Canis lupus Thyroid hormone receptor associated protein 3 (THRAP3)

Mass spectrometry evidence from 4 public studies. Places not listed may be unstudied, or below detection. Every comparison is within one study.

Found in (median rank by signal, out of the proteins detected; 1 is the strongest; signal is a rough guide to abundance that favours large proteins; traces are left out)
• mammary tumor: rank 680 of 2000 (1 study)
• endothelial colony-forming cells: rank 1400 of 7200 (1 study)
• MDCK cells (Canis lupus familiaris with Influenza A virus): rank 730 of 1300 (1 study)
• SI-6 cells (Canis lupus familiaris with Influenza A virus): rank 770 of 1300 (1 study)

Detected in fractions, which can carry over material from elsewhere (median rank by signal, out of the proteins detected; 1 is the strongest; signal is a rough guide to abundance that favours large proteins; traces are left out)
• MDCK cells, extracellular vesicles: rank 230 of 780 (1 study)